Title: Protein abundance in human SupT1 T-lymphoblastic cells [1-572 of 2291]

SupT1 is a CD4+ T-lymphoblastic cell line commonly used to grow HIV-1. Whole cells were denatured in urea and digested, giving a reference proteome of the cells that produce the virus.

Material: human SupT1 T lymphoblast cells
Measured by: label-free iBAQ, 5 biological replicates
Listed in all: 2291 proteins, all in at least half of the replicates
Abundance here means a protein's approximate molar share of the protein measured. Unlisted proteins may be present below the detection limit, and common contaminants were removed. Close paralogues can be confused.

{"symbol": "H4C1", "share (ppm)": 150000}
{"symbol": "H2BC21/H2BC11/H2BC3/…", "share (ppm)": 64000}
{"symbol": "H2AC11/H2AJ/H2AC14/…", "share (ppm)": 51000}
{"symbol": "H3C1/H3-4/H3-5", "share (ppm)": 41000}
{"symbol": "ACTB", "share (ppm)": 34000}
{"symbol": "GAPDH", "share (ppm)": 17000}
{"symbol": "PPIA", "share (ppm)": 16000}
{"symbol": "H1-4", "share (ppm)": 16000}
{"symbol": "PTMA", "share (ppm)": 14000}
{"symbol": "TUBA1B", "share (ppm)": 14000}
{"symbol": "TUBB", "share (ppm)": 14000}
{"symbol": "ENO1", "share (ppm)": 14000}
{"symbol": "EEF1A1/EEF1A1P5", "share (ppm)": 12000}
{"symbol": "H1-5", "share (ppm)": 11000}
{"symbol": "RPS27A/UBB/UBA52/…", "share (ppm)": 11000}
{"symbol": "HSP90AA1", "share (ppm)": 8700}
{"symbol": "HSPA8", "share (ppm)": 6200}
{"symbol": "LDHB", "share (ppm)": 5700}
{"symbol": "RPLP2", "share (ppm)": 5600}
{"symbol": "HNRNPA2B1", "share (ppm)": 5400}
{"symbol": "LDHA", "share (ppm)": 5400}
{"symbol": "PGK1", "share (ppm)": 5200}
{"symbol": "CFL1", "share (ppm)": 5200}
{"symbol": "H2BC12/H2BC4/H2BC12L/…", "share (ppm)": 5200}
{"symbol": "NPM1", "share (ppm)": 5100}
{"symbol": "STMN1", "share (ppm)": 4500}
{"symbol": "HMGB1/HMGB1P1", "share (ppm)": 4300}
{"symbol": "PFN1", "share (ppm)": 4200}
{"symbol": "HSP90AB1", "share (ppm)": 4100}
{"symbol": "RAN", "share (ppm)": 3800}
{"symbol": "PRDX1", "share (ppm)": 3500}
{"symbol": "YWHAZ", "share (ppm)": 3500}
{"symbol": "LCP1", "share (ppm)": 3400}
{"symbol": "HSPE1", "share (ppm)": 3200}
{"symbol": "CALM1", "share (ppm)": 3100}
{"symbol": "MIF", "share (ppm)": 3100}
{"symbol": "HNRNPD", "share (ppm)": 3100}
{"symbol": "RPS14", "share (ppm)": 3000}
{"symbol": "ALDOA", "share (ppm)": 3000}
{"symbol": "SUMO2/SUMO4", "share (ppm)": 2800}
{"symbol": "RPS25", "share (ppm)": 2700}
{"symbol": "HNRNPA1/HNRNPA1L2", "share (ppm)": 2700}
{"symbol": "TPI1", "share (ppm)": 2600}
{"symbol": "HNRNPC", "share (ppm)": 2600}
{"symbol": "HMGB2", "share (ppm)": 2500}
{"symbol": "ARHGDIB", "share (ppm)": 2500}
{"symbol": "GSTP1", "share (ppm)": 2400}
{"symbol": "PKM", "share (ppm)": 2400}
{"symbol": "MDH2", "share (ppm)": 2400}
{"symbol": "RPL23A", "share (ppm)": 2300}
{"symbol": "VIM", "share (ppm)": 2300}
{"symbol": "ANP32A", "share (ppm)": 2300}
{"symbol": "ATP5F1B", "share (ppm)": 2300}
{"symbol": "RPL18", "share (ppm)": 2300}
{"symbol": "YWHAE", "share (ppm)": 2200}
{"symbol": "HSPD1", "share (ppm)": 2100}
{"symbol": "RPL36", "share (ppm)": 2100}
{"symbol": "RPS3", "share (ppm)": 2000}
{"symbol": "RPL7A", "share (ppm)": 2000}
{"symbol": "NAP1L1", "share (ppm)": 2000}
{"symbol": "PGAM1", "share (ppm)": 2000}
{"symbol": "RPLP1", "share (ppm)": 2000}
{"symbol": "RPL22", "share (ppm)": 2000}
{"symbol": "RPS8", "share (ppm)": 2000}
{"symbol": "RPS28", "share (ppm)": 2000}
{"symbol": "TMSB4X", "share (ppm)": 1900}
{"symbol": "RPL13", "share (ppm)": 1900}
{"symbol": "RPS20", "share (ppm)": 1900}
{"symbol": "TXN", "share (ppm)": 1900}
{"symbol": "RPSA", "share (ppm)": 1800}
{"symbol": "TKT", "share (ppm)": 1800}
{"symbol": "NME2/NME2P1", "share (ppm)": 1800}
{"symbol": "H2AZ1/H2AZ2", "share (ppm)": 1800}
{"symbol": "NONO", "share (ppm)": 1700}
{"symbol": "RPL30", "share (ppm)": 1700}
{"symbol": "PCBP1", "share (ppm)": 1700}
{"symbol": "EIF5A/EIF5AL1/EIF5A2", "share (ppm)": 1600}
{"symbol": "RPL27A", "share (ppm)": 1600}
{"symbol": "PCNA", "share (ppm)": 1600}
{"symbol": "RPS6", "share (ppm)": 1600}
{"symbol": "ADA", "share (ppm)": 1600}
{"symbol": "SET/SETSIP", "share (ppm)": 1600}
{"symbol": "ARHGDIA", "share (ppm)": 1500}
{"symbol": "HNRNPK", "share (ppm)": 1500}
{"symbol": "NCL", "share (ppm)": 1500}
{"symbol": "RPL10A", "share (ppm)": 1500}
{"symbol": "RPS27/RPS27L", "share (ppm)": 1500}
{"symbol": "YBX1", "share (ppm)": 1500}
{"symbol": "ATP5F1A", "share (ppm)": 1500}
{"symbol": "RPL4", "share (ppm)": 1500}
{"symbol": "EEF2", "share (ppm)": 1500}
{"symbol": "CCT3", "share (ppm)": 1500}
{"symbol": "RPL27", "share (ppm)": 1500}
{"symbol": "CCT8", "share (ppm)": 1500}
{"symbol": "HNRNPH1", "share (ppm)": 1400}
{"symbol": "SLC25A5", "share (ppm)": 1400}
{"symbol": "RPL23", "share (ppm)": 1400}
{"symbol": "RPS19", "share (ppm)": 1400}
{"symbol": "SRSF7", "share (ppm)": 1400}
{"symbol": "HNRNPU", "share (ppm)": 1400}
{"symbol": "RBBP4", "share (ppm)": 1400}
{"symbol": "RPS12", "share (ppm)": 1400}
{"symbol": "RPLP0/RPLP0P6", "share (ppm)": 1400}
{"symbol": "EEF1B2", "share (ppm)": 1300}
{"symbol": "RPL7", "share (ppm)": 1300}
{"symbol": "PTGES3", "share (ppm)": 1300}
{"symbol": "RPL24", "share (ppm)": 1300}
{"symbol": "BANF1", "share (ppm)": 1300}
{"symbol": "RANBP1", "share (ppm)": 1300}
{"symbol": "PA2G4", "share (ppm)": 1300}
{"symbol": "RPS3A", "share (ppm)": 1300}
{"symbol": "RPS9", "share (ppm)": 1300}
{"symbol": "HNRNPL", "share (ppm)": 1300}
{"symbol": "ANP32B", "share (ppm)": 1300}
{"symbol": "RPL35", "share (ppm)": 1200}
{"symbol": "LMNB1", "share (ppm)": 1200}
{"symbol": "TPT1", "share (ppm)": 1200}
{"symbol": "RPS18", "share (ppm)": 1200}
{"symbol": "SRSF2", "share (ppm)": 1200}
{"symbol": "RPL11", "share (ppm)": 1200}
{"symbol": "HNRNPM", "share (ppm)": 1200}
{"symbol": "EEF1D", "share (ppm)": 1200}
{"symbol": "EIF4A1", "share (ppm)": 1100}
{"symbol": "HMGN2/HMGN3", "share (ppm)": 1100}
{"symbol": "EEF1G", "share (ppm)": 1100}
{"symbol": "DDX5", "share (ppm)": 1100}
{"symbol": "RPL12", "share (ppm)": 1100}
{"symbol": "KHDRBS1", "share (ppm)": 1100}
{"symbol": "XRCC6", "share (ppm)": 1100}
{"symbol": "DDX39B", "share (ppm)": 1100}
{"symbol": "PARK7", "share (ppm)": 1100}
{"symbol": "PAICS", "share (ppm)": 1100}
{"symbol": "RPS2", "share (ppm)": 1100}
{"symbol": "GPI", "share (ppm)": 1100}
{"symbol": "SFPQ", "share (ppm)": 1100}
{"symbol": "CCT2", "share (ppm)": 1100}
{"symbol": "RPL26/RPL26L1", "share (ppm)": 1100}
{"symbol": "FUS", "share (ppm)": 1100}
{"symbol": "TRIM28", "share (ppm)": 1100}
{"symbol": "RAC2", "share (ppm)": 1100}
{"symbol": "RPL5", "share (ppm)": 1100}
{"symbol": "SUB1", "share (ppm)": 1000}
{"symbol": "RPL10", "share (ppm)": 1000}
{"symbol": "GDI2", "share (ppm)": 1000}
{"symbol": "CCT6A", "share (ppm)": 1000}
{"symbol": "FABP5", "share (ppm)": 1000}
{"symbol": "CLIC1", "share (ppm)": 1000}
{"symbol": "UBE2N/UBE2NL", "share (ppm)": 1000}
{"symbol": "RPL19", "share (ppm)": 1000}
{"symbol": "IDH2", "share (ppm)": 1000}
{"symbol": "RPL14", "share (ppm)": 1000}
{"symbol": "RPL29", "share (ppm)": 1000}
{"symbol": "HSPA5", "share (ppm)": 990}
{"symbol": "TCP1", "share (ppm)": 980}
{"symbol": "HNRNPA0", "share (ppm)": 960}
{"symbol": "MYL6", "share (ppm)": 960}
{"symbol": "CBX3", "share (ppm)": 960}
{"symbol": "RPS24", "share (ppm)": 950}
{"symbol": "SNRPD3", "share (ppm)": 930}
{"symbol": "PRDX6", "share (ppm)": 930}
{"symbol": "VDAC1", "share (ppm)": 930}
{"symbol": "TBCA", "share (ppm)": 920}
{"symbol": "SNRPG/SNRPGP15", "share (ppm)": 920}
{"symbol": "ERH", "share (ppm)": 920}
{"symbol": "TAGLN2", "share (ppm)": 910}
{"symbol": "RPS13", "share (ppm)": 910}
{"symbol": "SNRPD2", "share (ppm)": 910}
{"symbol": "CCT7", "share (ppm)": 900}
{"symbol": "RPS4X", "share (ppm)": 900}
{"symbol": "ALYREF", "share (ppm)": 880}
{"symbol": "MSN", "share (ppm)": 880}
{"symbol": "SRSF1", "share (ppm)": 870}
{"symbol": "CORO1A", "share (ppm)": 870}
{"symbol": "PCBP2", "share (ppm)": 870}
{"symbol": "PRDX2", "share (ppm)": 860}
{"symbol": "HNRNPA3", "share (ppm)": 850}
{"symbol": "SNRPD1", "share (ppm)": 850}
{"symbol": "CCT4", "share (ppm)": 830}
{"symbol": "ILF2", "share (ppm)": 820}
{"symbol": "RPL6", "share (ppm)": 820}
{"symbol": "YWHAB", "share (ppm)": 810}
{"symbol": "YWHAQ", "share (ppm)": 810}
{"symbol": "RPS11", "share (ppm)": 800}
{"symbol": "HNRNPAB", "share (ppm)": 800}
{"symbol": "PEBP1", "share (ppm)": 800}
{"symbol": "ST13/ST13P5/ST13P4", "share (ppm)": 790}
{"symbol": "RPL17", "share (ppm)": 790}
{"symbol": "RPS5", "share (ppm)": 790}
{"symbol": "PPA1", "share (ppm)": 790}
{"symbol": "CCT5", "share (ppm)": 780}
{"symbol": "RACK1", "share (ppm)": 780}
{"symbol": "PSMA5", "share (ppm)": 780}
{"symbol": "CAPZA1", "share (ppm)": 770}
{"symbol": "ATP5PO", "share (ppm)": 760}
{"symbol": "HNRNPF", "share (ppm)": 750}
{"symbol": "MDH1", "share (ppm)": 740}
{"symbol": "TUBB4B/TUBB4A", "share (ppm)": 740}
{"symbol": "TALDO1", "share (ppm)": 740}
{"symbol": "RPL34", "share (ppm)": 730}
{"symbol": "RPS17", "share (ppm)": 720}
{"symbol": "RPS15A", "share (ppm)": 720}
{"symbol": "UBA1", "share (ppm)": 720}
{"symbol": "RPL31", "share (ppm)": 720}
{"symbol": "BOLA2", "share (ppm)": 720}
{"symbol": "PHGDH", "share (ppm)": 700}
{"symbol": "SRSF3", "share (ppm)": 690}
{"symbol": "RPS10/RPS10P5", "share (ppm)": 690}
{"symbol": "SOD1", "share (ppm)": 690}
{"symbol": "ILF3", "share (ppm)": 680}
{"symbol": "RPL28", "share (ppm)": 670}
{"symbol": "PSMA7/PSMA8", "share (ppm)": 660}
{"symbol": "RPS7", "share (ppm)": 660}
{"symbol": "RPL35A", "share (ppm)": 650}
{"symbol": "XRCC5", "share (ppm)": 630}
{"symbol": "KHSRP", "share (ppm)": 630}
{"symbol": "MACROH2A1", "share (ppm)": 630}
{"symbol": "ELAVL1", "share (ppm)": 620}
{"symbol": "RPL9", "share (ppm)": 620}
{"symbol": "HSPA9", "share (ppm)": 620}
{"symbol": "PSMA6", "share (ppm)": 610}
{"symbol": "IMPDH2", "share (ppm)": 610}
{"symbol": "EIF4H", "share (ppm)": 610}
{"symbol": "CDC37", "share (ppm)": 600}
{"symbol": "RPS16", "share (ppm)": 600}
{"symbol": "HNRNPR", "share (ppm)": 600}
{"symbol": "RBMX/RBMXL1", "share (ppm)": 590}
{"symbol": "PHB1", "share (ppm)": 590}
{"symbol": "GLO1", "share (ppm)": 590}
{"symbol": "U2AF2", "share (ppm)": 590}
{"symbol": "PPIB", "share (ppm)": 590}
{"symbol": "JPT1", "share (ppm)": 590}
{"symbol": "RHOA", "share (ppm)": 580}
{"symbol": "VCP", "share (ppm)": 580}
{"symbol": "HMGA1", "share (ppm)": 580}
{"symbol": "SNU13", "share (ppm)": 580}
{"symbol": "HINT1", "share (ppm)": 580}
{"symbol": "RPL32", "share (ppm)": 580}
{"symbol": "SERBP1", "share (ppm)": 580}
{"symbol": "MTPN", "share (ppm)": 580}
{"symbol": "DUT", "share (ppm)": 570}
{"symbol": "RAB7A", "share (ppm)": 570}
{"symbol": "TPM3", "share (ppm)": 570}
{"symbol": "UBE2I", "share (ppm)": 560}
{"symbol": "CACYBP", "share (ppm)": 560}
{"symbol": "HSP90B1", "share (ppm)": 560}
{"symbol": "NUDC", "share (ppm)": 550}
{"symbol": "EIF4A3", "share (ppm)": 550}
{"symbol": "C1QBP", "share (ppm)": 550}
{"symbol": "VDAC2", "share (ppm)": 550}
{"symbol": "CANX", "share (ppm)": 540}
{"symbol": "APEX1", "share (ppm)": 540}
{"symbol": "SRP9", "share (ppm)": 540}
{"symbol": "RPS21", "share (ppm)": 530}
{"symbol": "CALR", "share (ppm)": 530}
{"symbol": "RPL13A/RPL13AP3", "share (ppm)": 520}
{"symbol": "PRKCSH", "share (ppm)": 520}
{"symbol": "DEK", "share (ppm)": 520}
{"symbol": "MATR3", "share (ppm)": 520}
{"symbol": "PTBP1", "share (ppm)": 520}
{"symbol": "TUBB8", "share (ppm)": 510}
{"symbol": "MYL12B/MYL12A/MYL9", "share (ppm)": 510}
{"symbol": "AK2", "share (ppm)": 510}
{"symbol": "PABPC1", "share (ppm)": 510}
{"symbol": "RPL8", "share (ppm)": 500}
{"symbol": "PHB2", "share (ppm)": 490}
{"symbol": "PSMA4", "share (ppm)": 490}
{"symbol": "SLC25A3", "share (ppm)": 490}
{"symbol": "UBE2L3", "share (ppm)": 490}
{"symbol": "PSMB3", "share (ppm)": 490}
{"symbol": "NUTF2", "share (ppm)": 490}
{"symbol": "MZB1", "share (ppm)": 490}
{"symbol": "SNRPA1", "share (ppm)": 480}
{"symbol": "CYCS", "share (ppm)": 480}
{"symbol": "SH3BGRL3", "share (ppm)": 480}
{"symbol": "ANP32E", "share (ppm)": 480}
{"symbol": "TMPO", "share (ppm)": 480}
{"symbol": "FKBP4", "share (ppm)": 470}
{"symbol": "PDIA3", "share (ppm)": 470}
{"symbol": "HMGB3", "share (ppm)": 470}
{"symbol": "SEPTIN6", "share (ppm)": 470}
{"symbol": "ACOT7", "share (ppm)": 470}
{"symbol": "DBI", "share (ppm)": 470}
{"symbol": "RBM8A", "share (ppm)": 460}
{"symbol": "AHCY", "share (ppm)": 460}
{"symbol": "RPS26/RPS26P11", "share (ppm)": 460}
{"symbol": "ARPC4", "share (ppm)": 460}
{"symbol": "SNRPE", "share (ppm)": 450}
{"symbol": "RPL38", "share (ppm)": 450}
{"symbol": "LSM3", "share (ppm)": 450}
{"symbol": "IFI16", "share (ppm)": 450}
{"symbol": "RPL18A", "share (ppm)": 450}
{"symbol": "RUVBL1", "share (ppm)": 440}
{"symbol": "PSMA1", "share (ppm)": 440}
{"symbol": "GOT2", "share (ppm)": 440}
{"symbol": "RPL15", "share (ppm)": 440}
{"symbol": "MCM5", "share (ppm)": 440}
{"symbol": "MAGOHB", "share (ppm)": 440}
{"symbol": "ATP5MK", "share (ppm)": 440}
{"symbol": "NAP1L4", "share (ppm)": 430}
{"symbol": "FKBP1A", "share (ppm)": 430}
{"symbol": "PGD", "share (ppm)": 430}
{"symbol": "ATIC", "share (ppm)": 430}
{"symbol": "PSME1", "share (ppm)": 430}
{"symbol": "CHCHD2/CHCHD2P9", "share (ppm)": 430}
{"symbol": "RALY", "share (ppm)": 420}
{"symbol": "ARF3/ARF1", "share (ppm)": 420}
{"symbol": "UBE2D3/UBE2D2", "share (ppm)": 420}
{"symbol": "SHMT2", "share (ppm)": 420}
{"symbol": "MCM2", "share (ppm)": 420}
{"symbol": "MARCKSL1", "share (ppm)": 420}
{"symbol": "PRPF19", "share (ppm)": 410}
{"symbol": "HPRT1", "share (ppm)": 410}
{"symbol": "EIF1/EIF1B", "share (ppm)": 410}
{"symbol": "PARP1", "share (ppm)": 410}
{"symbol": "ATP5PD", "share (ppm)": 410}
{"symbol": "PPP4C", "share (ppm)": 410}
{"symbol": "ACTR2", "share (ppm)": 410}
{"symbol": "MCM3", "share (ppm)": 400}
{"symbol": "ARF5", "share (ppm)": 400}
{"symbol": "SRSF6", "share (ppm)": 400}
{"symbol": "ATP5F1D", "share (ppm)": 400}
{"symbol": "MYH9", "share (ppm)": 390}
{"symbol": "TUFM", "share (ppm)": 390}
{"symbol": "EIF2S3/EIF2S3B", "share (ppm)": 390}
{"symbol": "RPS23", "share (ppm)": 390}
{"symbol": "MCM7", "share (ppm)": 390}
{"symbol": "KPNB1", "share (ppm)": 380}
{"symbol": "COX4I1", "share (ppm)": 370}
{"symbol": "PFDN2", "share (ppm)": 370}
{"symbol": "EIF6", "share (ppm)": 370}
{"symbol": "SARNP", "share (ppm)": 370}
{"symbol": "FKBP3", "share (ppm)": 370}
{"symbol": "SSRP1", "share (ppm)": 370}
{"symbol": "PPP2CA/PPP2CB", "share (ppm)": 370}
{"symbol": "CAPZB", "share (ppm)": 360}
{"symbol": "MCM4", "share (ppm)": 360}
{"symbol": "SNRPA", "share (ppm)": 360}
{"symbol": "DAZAP1", "share (ppm)": 360}
{"symbol": "ANXA6", "share (ppm)": 360}
{"symbol": "GSTO1", "share (ppm)": 360}
{"symbol": "DHX9", "share (ppm)": 360}
{"symbol": "ALDOC", "share (ppm)": 350}
{"symbol": "MCM6", "share (ppm)": 350}
{"symbol": "RAD23B", "share (ppm)": 350}
{"symbol": "FUBP1", "share (ppm)": 350}
{"symbol": "NUDT5", "share (ppm)": 350}
{"symbol": "HSD17B10", "share (ppm)": 340}
{"symbol": "ELOC", "share (ppm)": 340}
{"symbol": "SRP14", "share (ppm)": 340}
{"symbol": "PDIA4", "share (ppm)": 340}
{"symbol": "HSPH1", "share (ppm)": 340}
{"symbol": "PSMA3", "share (ppm)": 330}
{"symbol": "S100A11", "share (ppm)": 330}
{"symbol": "COX7A2", "share (ppm)": 330}
{"symbol": "HCLS1", "share (ppm)": 330}
{"symbol": "PRDX5", "share (ppm)": 330}
{"symbol": "NOP56", "share (ppm)": 330}
{"symbol": "PSMB1", "share (ppm)": 330}
{"symbol": "EIF3F", "share (ppm)": 330}
{"symbol": "DARS1", "share (ppm)": 330}
{"symbol": "PPP2R1A", "share (ppm)": 330}
{"symbol": "RPL21", "share (ppm)": 320}
{"symbol": "AHSA1", "share (ppm)": 320}
{"symbol": "CARHSP1", "share (ppm)": 320}
{"symbol": "GNAI2", "share (ppm)": 320}
{"symbol": "MTHFD1", "share (ppm)": 320}
{"symbol": "DDX17", "share (ppm)": 320}
{"symbol": "LUC7L2/FMC1", "share (ppm)": 320}
{"symbol": "ACP1", "share (ppm)": 320}
{"symbol": "SSBP1", "share (ppm)": 320}
{"symbol": "MT-CO2", "share (ppm)": 320}
{"symbol": "VAT1", "share (ppm)": 320}
{"symbol": "FDPS", "share (ppm)": 320}
{"symbol": "HADH", "share (ppm)": 320}
{"symbol": "TOMM22", "share (ppm)": 310}
{"symbol": "MAPRE1", "share (ppm)": 310}
{"symbol": "VAPA", "share (ppm)": 310}
{"symbol": "CSTB", "share (ppm)": 310}
{"symbol": "APRT", "share (ppm)": 310}
{"symbol": "EIF3K", "share (ppm)": 310}
{"symbol": "FKBP5", "share (ppm)": 300}
{"symbol": "RAB10", "share (ppm)": 300}
{"symbol": "RPL37A", "share (ppm)": 300}
{"symbol": "RPL3", "share (ppm)": 300}
{"symbol": "HDAC1", "share (ppm)": 300}
{"symbol": "CDV3", "share (ppm)": 300}
{"symbol": "G3BP1", "share (ppm)": 300}
{"symbol": "HNRNPH3", "share (ppm)": 300}
{"symbol": "LRRC59", "share (ppm)": 300}
{"symbol": "ELOB", "share (ppm)": 300}
{"symbol": "PDIA6", "share (ppm)": 300}
{"symbol": "PABPN1/BCL2L2", "share (ppm)": 300}
{"symbol": "NOP58", "share (ppm)": 300}
{"symbol": "SEPTIN7", "share (ppm)": 290}
{"symbol": "EIF2S1", "share (ppm)": 290}
{"symbol": "CAP1", "share (ppm)": 290}
{"symbol": "LSM2", "share (ppm)": 290}
{"symbol": "TMX1", "share (ppm)": 290}
{"symbol": "ADH5", "share (ppm)": 290}
{"symbol": "ATP5F1C", "share (ppm)": 290}
{"symbol": "RTCB", "share (ppm)": 290}
{"symbol": "HDGF", "share (ppm)": 290}
{"symbol": "HNRNPDL", "share (ppm)": 290}
{"symbol": "RAP1B/RAP1BL/RAP1A", "share (ppm)": 290}
{"symbol": "RCC2", "share (ppm)": 280}
{"symbol": "TOP1", "share (ppm)": 280}
{"symbol": "PRDX3", "share (ppm)": 280}
{"symbol": "SNRNP70", "share (ppm)": 280}
{"symbol": "RUVBL2", "share (ppm)": 280}
{"symbol": "RAB11A/RAB11B", "share (ppm)": 280}
{"symbol": "ATP5MG", "share (ppm)": 280}
{"symbol": "PNP", "share (ppm)": 280}
{"symbol": "PPP1CA", "share (ppm)": 280}
{"symbol": "GNB1", "share (ppm)": 280}
{"symbol": "UBE2V2/UBE2V1", "share (ppm)": 280}
{"symbol": "PSAP", "share (ppm)": 280}
{"symbol": "SPCS1", "share (ppm)": 270}
{"symbol": "FH", "share (ppm)": 270}
{"symbol": "PFKP", "share (ppm)": 270}
{"symbol": "BUB3", "share (ppm)": 270}
{"symbol": "YARS1", "share (ppm)": 270}
{"symbol": "YWHAG", "share (ppm)": 270}
{"symbol": "PSMD11", "share (ppm)": 270}
{"symbol": "H1-10", "share (ppm)": 270}
{"symbol": "DDT/DDTL", "share (ppm)": 270}
{"symbol": "CPSF6", "share (ppm)": 270}
{"symbol": "CBX5", "share (ppm)": 270}
{"symbol": "CLTC", "share (ppm)": 270}
{"symbol": "EIF3M", "share (ppm)": 270}
{"symbol": "TUBA1C", "share (ppm)": 270}
{"symbol": "GMFG", "share (ppm)": 270}
{"symbol": "PRMT1", "share (ppm)": 260}
{"symbol": "NDUFA5", "share (ppm)": 260}
{"symbol": "RAB6A", "share (ppm)": 260}
{"symbol": "SNRPF", "share (ppm)": 260}
{"symbol": "SRSF9", "share (ppm)": 260}
{"symbol": "COPZ1", "share (ppm)": 260}
{"symbol": "SKP1", "share (ppm)": 260}
{"symbol": "CS", "share (ppm)": 260}
{"symbol": "VDAC3", "share (ppm)": 260}
{"symbol": "NASP", "share (ppm)": 260}
{"symbol": "DHX15", "share (ppm)": 260}
{"symbol": "CLTA", "share (ppm)": 260}
{"symbol": "FBL", "share (ppm)": 260}
{"symbol": "EIF2S2", "share (ppm)": 260}
{"symbol": "PSMC2", "share (ppm)": 260}
{"symbol": "NARS1", "share (ppm)": 250}
{"symbol": "SYNCRIP", "share (ppm)": 250}
{"symbol": "ACTL6A", "share (ppm)": 250}
{"symbol": "RPA1", "share (ppm)": 250}
{"symbol": "CRABP1", "share (ppm)": 250}
{"symbol": "RNASEH2A", "share (ppm)": 250}
{"symbol": "PSMC5", "share (ppm)": 250}
{"symbol": "GANAB", "share (ppm)": 250}
{"symbol": "CDC42", "share (ppm)": 250}
{"symbol": "PCMT1", "share (ppm)": 250}
{"symbol": "HSPB1", "share (ppm)": 250}
{"symbol": "RBM14", "share (ppm)": 250}
{"symbol": "WDR1", "share (ppm)": 250}
{"symbol": "EIF3G", "share (ppm)": 250}
{"symbol": "RPL36AL", "share (ppm)": 250}
{"symbol": "SAFB", "share (ppm)": 250}
{"symbol": "TPD52", "share (ppm)": 250}
{"symbol": "MAT2A", "share (ppm)": 250}
{"symbol": "DCTPP1", "share (ppm)": 240}
{"symbol": "U2AF1/U2AF1L4", "share (ppm)": 240}
{"symbol": "HSPA4", "share (ppm)": 240}
{"symbol": "KARS1", "share (ppm)": 240}
{"symbol": "HMGN1", "share (ppm)": 240}
{"symbol": "EIF1AX", "share (ppm)": 240}
{"symbol": "PAK2", "share (ppm)": 240}
{"symbol": "STRAP", "share (ppm)": 240}
{"symbol": "WDR77", "share (ppm)": 240}
{"symbol": "SEC22B", "share (ppm)": 240}
{"symbol": "RPL39/RPL39P5", "share (ppm)": 240}
{"symbol": "ERP29", "share (ppm)": 240}
{"symbol": "CAND1", "share (ppm)": 240}
{"symbol": "SERPINB9", "share (ppm)": 240}
{"symbol": "SH3BGRL", "share (ppm)": 230}
{"symbol": "PSMB2", "share (ppm)": 230}
{"symbol": "CAPRIN1", "share (ppm)": 230}
{"symbol": "ACTR3", "share (ppm)": 230}
{"symbol": "RPA3", "share (ppm)": 230}
{"symbol": "UBQLN1", "share (ppm)": 230}
{"symbol": "IMMT", "share (ppm)": 230}
{"symbol": "SNRPC", "share (ppm)": 230}
{"symbol": "RAB5C", "share (ppm)": 230}
{"symbol": "PSMB6", "share (ppm)": 230}
{"symbol": "NHP2", "share (ppm)": 230}
{"symbol": "ACLY", "share (ppm)": 220}
{"symbol": "EFTUD2", "share (ppm)": 220}
{"symbol": "PSMB4", "share (ppm)": 220}
{"symbol": "NUDT21", "share (ppm)": 220}
{"symbol": "DAD1", "share (ppm)": 220}
{"symbol": "CYB5R3", "share (ppm)": 220}
{"symbol": "TCEA1", "share (ppm)": 220}
{"symbol": "SF3A1", "share (ppm)": 220}
{"symbol": "CSNK2B", "share (ppm)": 220}
{"symbol": "PFDN5", "share (ppm)": 220}
{"symbol": "EIF3B", "share (ppm)": 220}
{"symbol": "UBE2M", "share (ppm)": 210}
{"symbol": "ATP1B3", "share (ppm)": 210}
{"symbol": "RRM2", "share (ppm)": 210}
{"symbol": "UBE2K", "share (ppm)": 210}
{"symbol": "RNASEH2C", "share (ppm)": 210}
{"symbol": "COX5A", "share (ppm)": 210}
{"symbol": "EIF3J", "share (ppm)": 210}
{"symbol": "YWHAH", "share (ppm)": 210}
{"symbol": "SF3A3", "share (ppm)": 210}
{"symbol": "ATP5PB", "share (ppm)": 210}
{"symbol": "RCC1", "share (ppm)": 210}
{"symbol": "UQCRC1", "share (ppm)": 210}
{"symbol": "STIP1", "share (ppm)": 210}
{"symbol": "SEC61B", "share (ppm)": 210}
{"symbol": "GLOD4", "share (ppm)": 210}
{"symbol": "CHORDC1", "share (ppm)": 200}
{"symbol": "SSB", "share (ppm)": 200}
{"symbol": "HAT1", "share (ppm)": 200}
{"symbol": "CD3D", "share (ppm)": 200}
{"symbol": "UQCRC2", "share (ppm)": 200}
{"symbol": "ESD", "share (ppm)": 200}
{"symbol": "COPS7B", "share (ppm)": 200}
{"symbol": "SH2D1A", "share (ppm)": 200}
{"symbol": "PGLS", "share (ppm)": 190}
{"symbol": "USP14", "share (ppm)": 190}
{"symbol": "ANXA1", "share (ppm)": 190}
{"symbol": "SRI", "share (ppm)": 190}
{"symbol": "PSMD13", "share (ppm)": 190}
{"symbol": "RNPS1", "share (ppm)": 190}
{"symbol": "PRPS1", "share (ppm)": 190}
{"symbol": "EIF3L", "share (ppm)": 190}
{"symbol": "SF3B3", "share (ppm)": 190}
{"symbol": "PCNP", "share (ppm)": 190}
{"symbol": "UGP2", "share (ppm)": 190}
{"symbol": "CSE1L", "share (ppm)": 190}
{"symbol": "RHOG", "share (ppm)": 190}
{"symbol": "HMGN5", "share (ppm)": 190}
{"symbol": "SF3B2", "share (ppm)": 190}
{"symbol": "EIF3A", "share (ppm)": 190}
{"symbol": "ADSS2", "share (ppm)": 190}
{"symbol": "IPO5", "share (ppm)": 190}
{"symbol": "RPS15", "share (ppm)": 190}
{"symbol": "OLA1", "share (ppm)": 190}
{"symbol": "ACAT2", "share (ppm)": 190}
{"symbol": "PDHB", "share (ppm)": 180}
{"symbol": "SUPT16H", "share (ppm)": 180}
{"symbol": "PSME3", "share (ppm)": 180}
{"symbol": "DDX21", "share (ppm)": 180}
{"symbol": "SNRPB/SNRPN", "share (ppm)": 180}
{"symbol": "PLIN3", "share (ppm)": 180}
{"symbol": "PDCD6IP", "share (ppm)": 180}
{"symbol": "RBM39", "share (ppm)": 180}
{"symbol": "AIMP1", "share (ppm)": 180}
{"symbol": "USP5", "share (ppm)": 180}
{"symbol": "TSN", "share (ppm)": 180}
{"symbol": "CD3E", "share (ppm)": 180}
{"symbol": "PUF60", "share (ppm)": 180}
{"symbol": "RBX1", "share (ppm)": 180}
{"symbol": "DPYSL2", "share (ppm)": 180}
{"symbol": "AIP", "share (ppm)": 180}
{"symbol": "ARF4", "share (ppm)": 180}
{"symbol": "TOMM40", "share (ppm)": 180}
{"symbol": "TXNL1", "share (ppm)": 180}
{"symbol": "SFXN1", "share (ppm)": 180}
{"symbol": "SF3B6", "share (ppm)": 170}
{"symbol": "SARS1", "share (ppm)": 170}
{"symbol": "API5", "share (ppm)": 170}
{"symbol": "ZNF207", "share (ppm)": 170}
{"symbol": "COX6C", "share (ppm)": 170}
{"symbol": "PSPC1", "share (ppm)": 170}
{"symbol": "TMEM109", "share (ppm)": 170}
{"symbol": "TRA2B", "share (ppm)": 170}

Core histones dominate the top, followed by actin, tubulins and glycolytic enzymes such as GAPDH, enolase and lactate dehydrogenase. Proteins typical of proliferating lymphocytes rank high, including prothymosin alpha, stathmin, L-plastin (LCP1) and Rho GDP-dissociation inhibitor 2.